# Ccno, Cyclin-O in Mus musculus [P0C242]

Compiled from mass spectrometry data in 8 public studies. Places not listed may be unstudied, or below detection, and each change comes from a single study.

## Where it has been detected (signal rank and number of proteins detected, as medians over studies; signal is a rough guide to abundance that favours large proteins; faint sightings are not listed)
* MII oocytes | rank 1600 of 5200 (2 studies, 1200 to 2000)
* oocytes | rank 2200 of 3600 (2 studies, 1800 to 2500)
* late 2-cell embryo | rank 2600 of 5200 (2 studies, 2200 to 3000)
* full-grown oocytes | rank 2300 of 3800 (2 studies, 2200 to 2400)

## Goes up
* oocytes isolated from mouse ovaries | postnatal day 15 vs day 10 | 8.3× (n=6)
* oocytes isolated from mouse ovaries | postnatal day 21 vs day 15 | 1.7× (n=6)

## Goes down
* oocyte-like cells (mini-oocytes) induced in culture from mouse embryonic stem cells vs fully grown oocytes collected from ovaries of mice | 4F mini-oocytes (day 21) vs in vivo fully grown oocytes | quantified only in In vivo oocytes (n=3)
* oocyte-like cells (mini-oocytes) induced in culture from mouse embryonic stem cells vs fully grown oocytes collected from ovaries of mice | 8F mini-oocytes (day 21) vs in vivo fully grown oocytes | quantified only in In vivo oocytes (n=3)

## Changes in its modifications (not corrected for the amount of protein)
* S11 phosphorylation (UID87888): mouse IB10 embryonic stem cells | 0.1 Gy X-rays vs unirradiated, 0.5 h after irradiation | 1.8× higher (n=6)
* S8 phosphorylation (UID87887): mouse IB10 embryonic stem cells | 0.1 Gy X-rays vs unirradiated, 0.5 h after irradiation | 1.8× higher (n=6)